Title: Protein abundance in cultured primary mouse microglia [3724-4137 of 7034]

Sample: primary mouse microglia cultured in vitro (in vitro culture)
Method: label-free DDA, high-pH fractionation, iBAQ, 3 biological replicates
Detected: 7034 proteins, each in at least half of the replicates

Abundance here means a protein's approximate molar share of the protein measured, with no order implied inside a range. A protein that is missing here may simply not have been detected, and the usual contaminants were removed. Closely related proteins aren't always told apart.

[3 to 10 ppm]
Gene name	Description
Aagab	Alpha- and gamma-adaptin-binding protein p34
Abcg2	Broad substrate specificity ATP-binding cassette transporter ABCG2
Abhd11	sn-1-specific diacylglycerol lipase ABHD11
Abraxas1	BRCA1-A complex subunit Abraxas 1
Acp5	Tartrate-resistant acid phosphatase type 5
Adam8	Disintegrin and metalloproteinase domain-containing protein 8
Adck1	AarF domain-containing protein kinase 1
Aftph	Aftiphilin
Agap3	Arf-GAP with GTPase, ANK repeat and PH domain-containing protein 3
Agpat2	1-acyl-sn-glycerol-3-phosphate acyltransferase beta
Agpat5	1-acyl-sn-glycerol-3-phosphate acyltransferase epsilon
Aida	Axin interactor, dorsalization-associated protein
Aifm2	Ferroptosis suppressor protein 1
Akap8l	A-kinase anchor protein 8-like
Alcam	CD166 antigen
Aldob	Fructose-bisphosphate aldolase B
Alg1	Chitobiosyldiphosphodolichol beta-mannosyltransferase
Alg10b	Dol-P-Glc:Glc(2)Man(9)GlcNAc(2)-PP-Dol alpha-1,2-glucosyltransferase
Alg3	Dol-P-Man:Man(5)GlcNAc(2)-PP-Dol alpha-1,3-mannosyltransferase
Alg8	Dolichyl pyrophosphate Glc1Man9GlcNAc2 alpha-1,3-glucosyltransferase
Alkbh3	Alpha-ketoglutarate-dependent dioxygenase alkB homolog 3
Alkbh5	RNA demethylase ALKBH5
Als2	Alsin
Amfr	E3 ubiquitin-protein ligase AMFR
Anks1a	Ankyrin repeat and SAM domain-containing protein 1A
Ap5m1	AP-5 complex subunit mu-1
Aqp1	Aquaporin-1
Aqr	RNA helicase aquarius
Araf	Serine/threonine-protein kinase A-Raf
Arap3	Arf-GAP with Rho-GAP domain, ANK repeat and PH domain-containing protein 3
Arb2a	Cotranscriptional regulator ARB2A
Arfgef1	Brefeldin A-inhibited guanine nucleotide-exchange protein 1
Arhgap18	Rho GTPase-activating protein 18
Arhgap4	Rho GTPase activating protein 4
Arih2	E3 ubiquitin-protein ligase ARIH2
Arl5a	ADP-ribosylation factor-like protein 5A
Armcx3	Armadillo repeat-containing X-linked protein 3
Armt1	Damage-control phosphatase ARMT1
Ascc1	Activating signal cointegrator 1 complex subunit 1
Ascc2	Activating signal cointegrator 1 complex subunit 2
Ash2l	Set1/Ash2 histone methyltransferase complex subunit ASH2
Atp13a2	Polyamine-transporting ATPase 13A2
Atp6v0a2	V-type proton ATPase 116 kDa subunit a 2
Atp9b	Probable phospholipid-transporting ATPase IIB
Atpaf1	ATP synthase mitochondrial F1 complex assembly factor 1
Avl9	Late secretory pathway protein AVL9 homolog
B4galt7	Beta-1,4-galactosyltransferase 7
B4gat1	Beta-1,4-glucuronyltransferase 1
Bcas2	Pre-mRNA-splicing factor SPF27
Bcas3	BCAS3 microtubule associated cell migration factor
Bccip	BRCA2 and CDKN1A-interacting protein
Bcl10	B-cell lymphoma/leukemia 10
Bcs1l	Mitochondrial chaperone BCS1
Bltp3a	Bridge-like lipid transfer protein family member 3A
Brd4	Bromodomain-containing protein 4
Bysl	Bystin
C3ar1	C3a anaphylatoxin chemotactic receptor
Cadps	Calcium-dependent secretion activator 1
Calhm2	Calcium homeostasis modulator protein 2
Camk2b	Calcium/calmodulin-dependent protein kinase type II subunit beta
Card19	Caspase recruitment domain-containing protein 19
Cask	Peripheral plasma membrane protein CASK
Castor1	Cytosolic arginine sensor for mTORC1 subunit 1
Cavin2	Caveolae-associated protein 2
Cc2d1a	Coiled-coil and C2 domain-containing protein 1A
Ccdc25	Coiled-coil domain-containing protein 25
Ccl9	C-C motif chemokine 9
Ccnk	Cyclin-K
Cd300ld3	CMRF35-like molecule 3
Cdh5	Cadherin-5
Cdk2	Cyclin-dependent kinase 2
Cdpf1	Cysteine-rich DPF motif domain-containing protein 1
Cep43	Centrosomal protein 43
Cers6	Ceramide synthase 6
Cfap36	Cilia- and flagella-associated protein 36
Chchd2	Coiled-coil-helix-coiled-coil-helix domain-containing protein 2
Chp1	Calcineurin B homologous protein 1
Cnksr3	Connector enhancer of kinase suppressor of ras 3
Cnot10	CCR4-NOT transcription complex subunit 10
Cnot11	CCR4-NOT transcription complex subunit 11
Coa7	Cytochrome c oxidase assembly factor 7
Cog2	Conserved oligomeric Golgi complex subunit 2
Cog4	Conserved oligomeric Golgi complex subunit 4
Cog8	Conserved oligomeric Golgi complex subunit 8
Colec12	Collectin-12
Commd7	COMM domain-containing protein 7
Commd8	COMM domain-containing protein 8
Coq6	Ubiquinone biosynthesis monooxygenase COQ6, mitochondrial
Cox7a2l	Cytochrome c oxidase subunit 7A2-like, mitochondrial
Cpsf1	Cleavage and polyadenylation specificity factor subunit 1
Cpsf2	Cleavage and polyadenylation specificity factor subunit 2
Cpsf4	Cleavage and polyadenylation specificity factor subunit 4
Crebrf	CREB3 regulatory factor
Crlf2	Cytokine receptor-like factor 2
Crocc	Rootletin
Cryba4	Beta-crystallin A4
Csf2ra	Granulocyte-macrophage colony-stimulating factor receptor subunit alpha
Cspg4	Chondroitin sulfate proteoglycan 4
Ctdp1	RNA polymerase II subunit A C-terminal domain phosphatase
Ctso	Cathepsin O
Ctu2	Cytoplasmic tRNA 2-thiolation protein 2
Cwf19l1	CWF19-like protein 1
Cyfip2	Cytoplasmic FMR1-interacting protein 2
Cyria	CYFIP-related Rac1 interactor A
D17h6s53e	Uncharacterized protein C6orf47 homolog
Dag1	Dystroglycan 1
Dapk1	Death-associated protein kinase 1
Dcaf8	DDB1- and CUL4-associated factor 8
Ddx31	ATP-dependent DNA helicase DDX31
Dennd4b	DENN domain-containing protein 4B
Dennd4c	DENN domain-containing protein 4C
Derpc	Decreased expression in renal and prostate cancer protein
Dhodh	Dihydroorotate dehydrogenase (quinone), mitochondrial
Dhrsx	Polyprenol dehydrogenase
Dhx29	ATP-dependent RNA helicase DHX29
Dhx30	ATP-dependent RNA helicase DHX30
Dnajb14	DnaJ homolog subfamily B member 14
Dnm3	Dynamin-3
Dnttip2	Deoxynucleotidyltransferase terminal-interacting protein 2
Dpcd	Protein DPCD
Dpm3	Dolichol-phosphate mannosyltransferase subunit 3
Dram2	DNA damage-regulated autophagy modulator protein 2
Drosha	Ribonuclease 3
Dus3l	tRNA-dihydrouridine(47) synthase [NAD(P)(+)]-like
Dynll1	Dynein light chain 1, cytoplasmic
Eaf1	ELL-associated factor 1
Edc3	Enhancer of mRNA-decapping protein 3
Efemp1	EGF-containing fibulin-like extracellular matrix protein 1
Efr3a	Protein EFR3 homolog A
Eif1ad	Probable RNA-binding protein EIF1AD
Emc10	ER membrane protein complex subunit 10
Eogt	EGF domain-specific O-linked N-acetylglucosamine transferase
Exoc6	Exocyst complex component 6
Exog	Nuclease EXOG, mitochondrial
Exosc10	Exosome complex component 10
Extl2	Exostosin-like 2
Fads2	Acyl-CoA 6-desaturase
Fam133b	Protein FAM133B
Fam20b	Glycosaminoglycan xylosylkinase
Fam76b	Protein FAM76B
Fbxl20	F-box/LRR-repeat protein 20
Fbxo22	F-box only protein 22
Fbxo7	F-box only protein 7
Fcsk	L-fucose kinase
Ferry3	FERRY endosomal RAB5 effector complex subunit 3
Fgf2	Fibroblast growth factor 2
Fhip2a	FHF complex subunit HOOK interacting protein 2A
Flad1	FAD synthase
Flvcr1	Choline/ethanolamine transporter FLVCR1
Fmn1	Formin-1
Fmo5	Flavin-containing monooxygenase 5
Foxk1	Forkhead box protein K1
Fyco1	FYVE and coiled-coil domain-containing protein 1
Fyttd1	UAP56-interacting factor
Gadd45gip1	Large ribosomal subunit protein mL64
Galt	Galactose-1-phosphate uridylyltransferase
Gdap2	Ganglioside-induced differentiation-associated protein 2
Ggact	Gamma-glutamylaminecyclotransferase
Gid8	Glucose-induced degradation protein 8 homolog
Gigyf2	GRB10-interacting GYF protein 2
Glt8d1	Glycosyltransferase 8 domain-containing protein 1
Gna11	Guanine nucleotide-binding protein subunit alpha-11
Gnpnat1	Glucosamine 6-phosphate N-acetyltransferase
Golga4	Golgin subfamily A member 4
Gpc3	Glypican-3
Gpr137b	Integral membrane protein GPR137B
Gsta3	Glutathione S-transferase A3
H2-T23	H-2 class I histocompatibility antigen, D-37 alpha chain
Heatr5a	HEAT repeat-containing protein 5A
Hint2	Adenosine 5'-monophosphoramidase HINT2
Hint3	Adenosine 5'-monophosphoramidase HINT3
Hip1	Huntingtin-interacting protein 1
Hsd17b7	3-keto-steroid reductase/17-beta-hydroxysteroid dehydrogenase 7
Hsf1	Heat shock factor protein 1
Hspg2	Basement membrane-specific heparan sulfate proteoglycan core protein
Htatsf1	17S U2 SnRNP complex component HTATSF1
Huwe1	E3 ubiquitin-protein ligase HUWE1
Ift22	Intraflagellar transport protein 22 homolog
Igfbp3	Insulin-like growth factor-binding protein 3
Ikzf1	DNA-binding protein Ikaros
Il1rap	Interleukin-1 receptor accessory protein
Imp3	U3 small nucleolar ribonucleoprotein protein IMP3
Impdh1	Inosine-5'-monophosphate dehydrogenase 1
Irak1	Interleukin-1 receptor-associated kinase 1
Itsn1	Intersectin-1
Ivns1abp	Influenza virus NS1A-binding protein homolog
Kcnk6	Potassium channel subfamily K member 6
Kctd21	BTB/POZ domain-containing protein KCTD21
Kpna2	Importin subunit alpha-1
Kti12	Protein KTI12 homolog
L3mbtl3	Lethal(3)malignant brain tumor-like protein 3
Lancl2	LanC-like protein 2
Larp7	La-related protein 7
Lemd3	Inner nuclear membrane protein Man1
Lhpp	Phospholysine phosphohistidine inorganic pyrophosphate phosphatase
Lrrc40	Leucine-rich repeat-containing protein 40
Lsm3	U6 snRNA-associated Sm-like protein LSm3
Maea	E3 ubiquitin-protein transferase MAEA
Maged2	Melanoma-associated antigen D1
Mak16	Protein MAK16 homolog
Map1b	Microtubule-associated protein 1B
Map2	Microtubule-associated protein 2
Map3k2	Mitogen-activated protein kinase kinase kinase 2
Map3k5	Mitogen-activated protein kinase kinase kinase 5
Map4k5	Mitogen-activated protein kinase kinase kinase kinase 5
Mapkapk3	MAP kinase-activated protein kinase 3
Marf1	Meiosis regulator and mRNA stability factor 1
Max	Protein max
Mcee	Methylmalonyl-CoA epimerase, mitochondrial
Meaf6	Chromatin modification-related protein MEAF6
Mef2d	Myocyte-specific enhancer factor 2D
Mgat2	Alpha-1,6-mannosyl-glycoprotein 2-beta-N-acetylglucosaminyltransferase
Mgmt	Methylated-DNA--protein-cysteine methyltransferase
Mindy1	Ubiquitin carboxyl-terminal hydrolase MINDY-1
Mocos	Molybdenum cofactor sulfurase
Mrpl19	Large ribosomal subunit protein bL19m
Mrpl2	Large ribosomal subunit protein uL2m
Mrpl20	Large ribosomal subunit protein bL20m
Mrpl22	Large ribosomal subunit protein uL22m
Mrpl28	Large ribosomal subunit protein bL28m
Mrpl3	Large ribosomal subunit protein uL3m
Mrpl30	Large ribosomal subunit protein uL30m
Mrpl38	Large ribosomal subunit protein mL38
Mrpl45	Large ribosomal subunit protein mL45
Mrpl48	Large ribosomal subunit protein mL48
Mrpl53	Large ribosomal subunit protein mL53
Mrpl55	Large ribosomal subunit protein mL55
Mrps11	Small ribosomal subunit protein uS11m
Mrps16	Small ribosomal subunit protein bS16m
Mta1	Metastasis-associated protein MTA1
Mthfd2	Bifunctional methylenetetrahydrofolate dehydrogenase/cyclohydrolase, mitochondrial
Mtm1	Myotubularin
Mtor	Serine/threonine-protein kinase mTOR
Mtres1	Mitochondrial transcription rescue factor 1
Myo1d	Unconventional myosin-Id
Myo7a	Unconventional myosin-VIIa
Naa30	N-alpha-acetyltransferase 30
Naa35	N-alpha-acetyltransferase 35, NatC auxiliary subunit
Ndc1	Nucleoporin NDC1
Ndufaf7	Protein arginine methyltransferase NDUFAF7, mitochondrial
Ndufb1	NADH dehydrogenase [ubiquinone] 1 beta subcomplex subunit 1
Nfatc1	Nuclear factor of activated T-cells, cytoplasmic 1
Nipsnap1	Protein NipSnap homolog 1
Nob1	RNA-binding protein NOB1
Nol7	U3 small nucleolar RNA-associated protein NOL7
Nol9	Polynucleotide 5'-hydroxyl-kinase NOL9
Nova2	RNA-binding protein Nova-2
Npr3	Atrial natriuretic peptide receptor 3
Nr3c1	Glucocorticoid receptor
Nrbf2	Nuclear receptor-binding factor 2
Nrp2	Neuropilin-2
Nsa2	Ribosome biogenesis protein NSA2 homolog
Nt5dc1	5'-nucleotidase domain-containing protein 1
Ntpcr	Cancer-related nucleoside-triphosphatase homolog
Nubpl	Iron-sulfur cluster transfer protein NUBPL
Nudcd1	NudC domain-containing protein 1
Nudcd2	NudC domain-containing protein 2
Nudt4	Diphosphoinositol polyphosphate phosphohydrolase 2
Nup160	Nuclear pore complex protein Nup160
Nup188	Nucleoporin NUP188
Nup210	Nuclear pore membrane glycoprotein 210
Ocrl	Inositol polyphosphate 5-phosphatase OCRL
Ogfod3	2-oxoglutarate and iron-dependent oxygenase domain-containing protein 3
Ormdl3	ORM1-like protein 3
Osbpl2	Oxysterol-binding protein-related protein 2
P10404	MLV-related proviral Env polyprotein
P3h1	Prolyl 3-hydroxylase 1
Pacs2	Phosphofurin acidic cluster sorting protein 2
Paf1	RNA polymerase II-associated factor 1 homolog
Pakap	PALM2-AKAP2 fusion protein
Pcif1	mRNA (2'-O-methyladenosine-N(6)-)-methyltransferase
Pcmtd1	Protein-L-isoaspartate O-methyltransferase domain-containing protein 1
Pdcl	Phosducin-like protein
Pdgfc	Platelet-derived growth factor C
Pdpk1	3-phosphoinositide-dependent protein kinase 1
Pelo	Protein pelota homolog
Pfkfb3	6-phosphofructo-2-kinase/fructose-2,6-biphosphatase 3
Phkg2	Phosphorylase b kinase gamma catalytic chain, liver/testis isoform
Pi4ka	Phosphatidylinositol 4-kinase alpha
Pitpnm1	Membrane-associated phosphatidylinositol transfer protein 1
Plau	Urokinase-type plasminogen activator
Plcg1	1-phosphatidylinositol 4,5-bisphosphate phosphodiesterase gamma-1
Plod2	Procollagen-lysine,2-oxoglutarate 5-dioxygenase 2
Pmvk	Phosphomevalonate kinase
Pnpla7	Patatin-like phospholipase domain-containing protein 7
Polr2g	DNA-directed RNA polymerase II subunit RPB7
Ppfibp1	Liprin-beta-1
Ppig	Peptidyl-prolyl cis-trans isomerase G
Ppp2r1b	Serine/threonine-protein phosphatase 2A 65 kDa regulatory subunit A beta isoform
Ppp2r5c	Serine/threonine-protein phosphatase 2A 56 kDa regulatory subunit gamma isoform
Ppp3cb	Serine/threonine-protein phosphatase 2B catalytic subunit beta isoform
Ppwd1	Peptidylprolyl isomerase domain and WD repeat-containing protein 1
Prnd	Prion-like protein doppel
Prnp	Major prion protein
Psme4	Proteasome activator complex subunit 4
Psmg2	Proteasome assembly chaperone 2
Ptcd3	Small ribosomal subunit protein mS39
Ptdss1	Phosphatidylserine synthase 1
Pter	N-acetyltaurine hydrolase
Ptges	Prostaglandin E synthase
Pygm	Glycogen phosphorylase, muscle form
Q3TQI7	Splicing factor C9orf78 homolog
Q8C5K5	Uncharacterized protein CXorf38 homolog
Qpctl	Glutaminyl-peptide cyclotransferase-like protein
Rab33b	Ras-related protein Rab-33B
Rab39a	Ras-related protein Rab-39A
Rad23a	UV excision repair protein RAD23 homolog A
Rbbp5	Retinoblastoma-binding protein 5
Rbck1	RanBP-type and C3HC4-type zinc finger-containing protein 1
Rbm22	Pre-mRNA-splicing factor RBM22
Rbm28	RNA-binding protein 28
Rbm7	RNA-binding protein 7
Rcor1	REST corepressor 1
Rdh13	Retinol dehydrogenase 13
Reps1	RalBP1-associated Eps domain-containing protein 1
Retreg3	Reticulophagy regulator 3
Rfc2	Replication factor C subunit 2
Rgs19	Regulator of G-protein signaling 19
Rhbdd1	Rhomboid-related protein 4
Riox2	Ribosomal oxygenase 2
Rnasel	2-5A-dependent ribonuclease
Rnf149	E3 ubiquitin-protein ligase RNF149
Rnf5	E3 ubiquitin-protein ligase RNF5
Rock1	Rho-associated protein kinase 1
Rpf2	Ribosome production factor 2 homolog
Rps19bp1	Active regulator of SIRT1
Rps6kc1	Ribosomal protein S6 kinase delta-1
Rsl24d1	Probable ribosome biogenesis protein RLP24
Rtf1	RNA polymerase-associated protein RTF1 homolog
Samsn1	SAM domain-containing protein SAMSN-1
Sap30bp	SAP30-binding protein
Scaf8	SR-related and CTD-associated factor 8
Septin10	Septin-10
Serhl	Serine hydrolase-like protein
Setd7	Histone-lysine N-methyltransferase SETD7
Shoc2	Leucine-rich repeat protein SHOC-2
Sipa1l2	Signal-induced proliferation-associated 1-like protein 2
Slc12a4	Solute carrier family 12 member 4
Slc16a10	Monocarboxylate transporter 10
Slc17a5	Sialin
Slc35a2	UDP-galactose translocator
Slc38a10	Solute carrier family 38 member 10
Slc6a6	Sodium- and chloride-dependent taurine transporter
Slc7a5	Large neutral amino acids transporter small subunit 1
Slc9a1	Sodium/hydrogen exchanger 1
Snap25	Synaptosomal-associated protein 25
Snap47	Synaptosomal-associated protein 47
Snx15	Sorting nexin-15
Snx24	Sorting nexin-24
Sorbs2	Sorbin and SH3 domain-containing protein 2
Spag7	Sperm-associated antigen 7
Spg7	Mitochondrial inner membrane m-AAA protease component paraplegin
Spint1	Kunitz-type protease inhibitor 1
St8sia4	CMP-N-acetylneuraminate-poly-alpha-2,8-sialyltransferase
Steep1	STING ER exit protein
Stk11	Serine/threonine-protein kinase STK11
Stk38l	Serine/threonine-protein kinase 38-like
Stk39	STE20/SPS1-related proline-alanine-rich protein kinase
Stx2	Syntaxin-2
Stx3	Syntaxin-3
Synrg	Synergin gamma
Tab1	TGF-beta-activated kinase 1 and MAP3K7-binding protein 1
Taco1	Translational activator of cytochrome c oxidase 1
Taok1	Serine/threonine-protein kinase TAO1
Tbl1xr1	F-box-like/WD repeat-containing protein TBL1XR1
Tbp/Tbpl2	TATA-box-binding protein
Tdrd7	Tudor domain-containing protein 7
Tgoln1/Tgoln2	Trans-Golgi network integral membrane protein 1
Thoc3	THO complex subunit 3
Tm6sf1	Transmembrane 6 superfamily member 1
Tmem115	Transmembrane protein 115
Tmem230	Transmembrane protein 230
Tmem38b	Trimeric intracellular cation channel type B
Tmod1	Tropomodulin-1
Tmtc3	Protein O-mannosyl-transferase TMTC3
Tnks1bp1	182 kDa tankyrase-1-binding protein
Tnpo2	Transportin-2
Tor2a	Torsin-2A
Tpk1	Thiamine pyrophosphokinase 1
Tppp3	Tubulin polymerization-promoting protein family member 3
Trabd	TraB domain-containing protein
Traf2	TNF receptor-associated factor 2
Trappc9	Trafficking protein particle complex subunit 9
Trim21	E3 ubiquitin-protein ligase TRIM21
Trim3	Tripartite motif-containing protein 3
Trim32	E3 ubiquitin-protein ligase TRIM32
Trim5	Tripartite motif-containing 5
Trim56	E3 ubiquitin-protein ligase TRIM56
Triobp	TRIO and F-actin-binding protein
Trmt6	tRNA (adenine(58)-N(1))-methyltransferase non-catalytic subunit TRM6
Trp53i11	Tumor protein p53-inducible protein 11
Txndc15	Thioredoxin domain-containing protein 15
Ube2o	(E3-independent) E2 ubiquitin-conjugating enzyme UBE2O
Ube4a	Ubiquitin conjugation factor E4 A
Ubxn7	UBX domain-containing protein 7
Unk	RING finger protein unkempt homolog
Uqcc5	Ubiquinol-cytochrome c reductase complex assembly factor 5
Usp10	Ubiquitin carboxyl-terminal hydrolase 10
Usp18	Ubl carboxyl-terminal hydrolase 18
Vps37c	Vacuolar protein sorting-associated protein 37C
Vps8	Vacuolar protein sorting-associated protein 8 homolog
Wasl	Actin nucleation-promoting factor WASL
Wdfy4	WD repeat- and FYVE domain-containing protein 4
Wdr43	WD repeat-containing protein 43
Wdr48	WD repeat-containing protein 48
Wtap	Pre-mRNA-splicing regulator WTAP
Xab2	Pre-mRNA-splicing factor SYF1
Xpot	Exportin-T
Yipf6	Protein YIPF6
Zeb2	Zinc finger E-box-binding homeobox 2
Zfand6	AN1-type zinc finger protein 6
Zfyve19	Abscission/NoCut checkpoint regulator
Zmiz1	Zinc finger MIZ domain-containing protein 1
Znfx1	NFX1-type zinc finger-containing protein 1